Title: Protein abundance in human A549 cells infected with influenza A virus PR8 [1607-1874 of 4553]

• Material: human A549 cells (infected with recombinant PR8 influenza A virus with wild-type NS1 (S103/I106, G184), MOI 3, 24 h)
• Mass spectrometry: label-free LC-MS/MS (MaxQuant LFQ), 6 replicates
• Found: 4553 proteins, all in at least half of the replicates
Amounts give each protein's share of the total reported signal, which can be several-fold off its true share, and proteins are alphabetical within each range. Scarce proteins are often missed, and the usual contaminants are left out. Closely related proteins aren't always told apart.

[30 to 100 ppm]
AAK1 [Q2M2I8]; ABCC4 [O15439]; ABHD10 [Q9NUJ1]; ABI1 [Q8IZP0]; ACBD3 [Q9H3P7]; ACOX1 [Q15067]; ADRM1 [Q16186]; AGK [Q53H12]; AHCTF1 [Q8WYP5]; AKR7A2 [O43488]; AKT2 [P31751]; AP1B1 [Q10567]; APOL2 [Q9BQE5]; ARFGAP1 [Q8N6T3]; ARL6IP5 [O75915]; ATP13A1 [Q9HD20]; ATP1B1 [P05026]; ATP5F1D [P30049]; ATP5IF1 [Q9UII2]; ATP5MK [Q96IX5]; ATP6V1C1 [P21283]; ATP6V1E1 [P36543]; AUP1 [Q9Y679]; BAX [Q07812].
BCAS2 [O75934]; BIRC6 [Q9NR09]; BYSL [Q13895]; CAB39 [Q9Y376]; CARM1 [Q86X55]; CAV2 [P51636]; CCDC25 [Q86WR0]; CD9 [P21926]; CDC42BPB [Q9Y5S2]; CDK2 [P24941]; CEMIP2 [Q9UHN6]; CHERP [Q8IWX8]; CHMP5 [Q9NZZ3]; CHP1 [Q99653]; CIRBP [Q14011]; CISD2 [Q8N5K1]; CLASP2 [O75122]; CLEC16A [Q2KHT3]; CLTB [P09497]; COA3 [Q9Y2R0]; COLGALT1 [Q8NBJ5]; COPS8 [Q99627]; COQ6 [Q9Y2Z9]; COX6A1 [P12074].
CRIP2 [P52943]; CRKL [P46109]; CSK [P41240]; CSNK1A1 [P48729]; CSNK2B [P67870]; CTNNBL1 [Q8WYA6]; CTSL [P07711]; CUL2 [Q13617]; CYP4F11 [Q9HBI6]; DCXR [Q7Z4W1]; DDX41 [Q9UJV9]; DHFR [P00374]; DHX36 [Q9H2U1]; DNAJA3 [Q96EY1]; DNAJB4 [Q9UDY4]; DPM1 [O60762]; ELP3 [Q9H9T3]; EMC2 [Q15006]; ERC1 [Q8IUD2]; FADS2 [O95864]; FAF2 [Q96CS3]; FAM114A1 [Q8IWE2]; FAM136A [Q96C01]; FAM98B [Q52LJ0].
FECH [P22830]; FIS1 [Q9Y3D6]; FKBP5 [Q13451]; FKBP9 [O95302]; GAA [P10253]; GALNT7 [Q86SF2]; GLDC [P23378]; GMFB [P60983]; GNE [Q9Y223]; GNG12 [Q9UBI6]; GOLGA3 [Q08378]; GOLGA4 [Q13439]; GOPC [Q9HD26]; GORASP2 [Q9H8Y8]; GTF2F2 [P13984]; GTSE1 [Q9NYZ3]; GYG1 [P46976]; HAGH [Q16775]; HEXB [P07686]; HIBCH [Q6NVY1]; HM13 [Q8TCT9]; HMBS [P08397]; HMGN1 [P05114]; HPCAL1/HPCA [P37235].
HPGD [P15428]; HSPA14 [Q0VDF9]; IDI1 [Q13907]; IK [Q13123]; IL18 [Q14116]; IMP4 [Q96G21]; IMPA1 [P29218]; IST1 [P53990]; ITGA6 [P23229]; ITGB5 [P18084]; ITPR3 [Q14573]; KGD4 [P82909]; KIF11 [P52732]; KIF23 [Q02241]; LAMB1 [P07942]; LAMTOR3 [Q9UHA4]; LANCL1 [O43813]; LIG3 [P49916]; LIN7C [Q9NUP9]; LNPEP [Q9UIQ6]; LUZP1 [Q86V48]; MAP1LC3B2/MAP1LC3B [A6NCE7]; MAPRE2 [Q15555]; MARCKSL1 [P49006].
MED14 [O60244]; MMS19 [Q96T76]; MPHOSPH10 [O00566]; MRPL13 [Q9BYD1]; MRPL14 [Q6P1L8]; MRPL16 [Q9NX20]; MRPL17 [Q9NRX2]; MRPL19 [P49406]; MRPL24 [Q96A35]; MRPL28 [Q13084]; MRPL47 [Q9HD33]; MRPS25 [P82663]; MRPS26 [Q9BYN8]; MRPS34 [P82930]; MRPS35 [P82673]; MRRF [Q96E11]; MSI2 [Q96DH6]; MTA1 [Q13330]; MTUS1 [Q9ULD2]; MTX1 [Q13505]; MYO6 [Q9UM54]; NAA25 [Q14CX7]; NAGK [Q9UJ70]; NCOR2 [Q9Y618].
NDUFA2 [O43678]; NDUFAB1 [O14561]; NDUFB3 [O43676]; NDUFS4 [O43181]; NDUFS5 [O43920]; NDUFS7 [O75251]; NDUFV2 [P19404]; NEDD4 [P46934]; NEK9 [Q8TD19]; NT5DC1 [Q5TFE4]; NUCB2 [P80303]; NUDCD1 [Q96RS6]; NUP62 [P37198]; OCIAD2 [Q56VL3]; OGFR [Q9NZT2]; OXA1L [Q15070]; PALS2 [Q9NZW5]; PARVA [Q9NVD7]; PAWR [Q96IZ0]; PBDC1 [Q9BVG4]; PDS5B [Q9NTI5]; PGM2 [Q96G03]; PGM2L1 [Q6PCE3]; PGP [A6NDG6].
PKP3 [Q9Y446]; PLOD3 [O60568]; POLA1 [P09884]; POLR1E [Q9GZS1]; POLR2H [P52434]; PPAT [Q06203]; PPIL1 [Q9Y3C6]; PPM1B [O75688]; PPP1R7 [Q15435]; PPP2R5D [Q14738]; PPP4R3A [Q6IN85]; PRPF3 [O43395]; PRPF31 [Q8WWY3]; PRPSAP1 [Q14558]; PTBP3 [O95758]; PTCD3 [Q96EY7]; PTK2 [Q05397]; PTPN12 [Q05209]; PTRH2 [Q9Y3E5]; PUM3 [Q15397]; PWP1 [Q13610]; PWP2 [Q15269]; PXN [P49023]; PYM1 [Q9BRP8].
RALB [P11234]; RBM12 [Q9NTZ6]; RBM27 [Q9P2N5]; RCC1 [P18754]; RCN2 [Q14257]; RFC4 [P35249]; RIC8A [Q9NPQ8]; RIGI [O95786]; RNPS1 [Q15287]; ROCK1 [Q13464]; RPAP3 [Q9H6T3]; RPF2 [Q9H7B2]; RPL3L [Q92901]; RPRD1B [Q9NQG5]; RRM2 [P31350]; RSU1 [Q15404]; RTN4 [Q9NQC3]; SACM1L [Q9NTJ5]; SAFB2 [Q14151]; SAMHD1 [Q9Y3Z3]; SAP18 [O00422]; SCAMP3 [O14828]; SCRIB [Q14160]; SDCBP [O00560].
SEPHS1 [P49903]; SEPTIN8 [Q92599]; SF3B5 [Q9BWJ5]; SFXN3 [Q9BWM7]; SGTA [O43765]; SIPA1L3 [O60292]; SLC16A1 [P53985]; SLC25A22 [Q9H936]; SMU1 [Q2TAY7]; SNRPG [P62308]; SPCS3 [P61009]; SRCAP [Q6ZRS2]; SRPK1 [Q96SB4]; SRPRA [P08240]; SRPRB [Q9Y5M8]; SRXN1 [Q9BYN0]; STRN [O43815]; SULT1A3/SULT1A4 [P0DMM9]; TACC1 [O75410]; TBL3 [Q12788]; TEX10 [Q9NXF1]; THUMPD1 [Q9NXG2]; TIMM23 [O14925]; TIPRL [O75663].
TMED2 [Q15363]; TMEM214 [Q6NUQ4]; TMX3 [Q96JJ7]; TNFAIP2 [Q03169]; TNPO3 [Q9Y5L0]; TOR1AIP2 [Q8NFQ8]; TRIP12 [Q14669]; TRNT1 [Q96Q11]; TUBG1/TUBG2 [P23258]; UACA [Q9BZF9]; UBE2O [Q9C0C9]; UBE2S [Q16763]; UBFD1 [O14562]; UTP14A [Q9BVJ6]; UTP18 [Q9Y5J1]; VTA1 [Q9NP79]; WDHD1 [O75717]; WDR3 [Q9UNX4]; WDR77 [Q9BQA1]; WDR82 [Q6UXN9]; WNK1 [Q9H4A3]; XPNPEP1 [Q9NQW7]; XPO7 [Q9UIA9]; XRCC1 [P18887].
YARS2 [Q9Y2Z4]; YBX3 [P16989]; ZNF326 [Q5BKZ1]; ZNF512 [Q96ME7].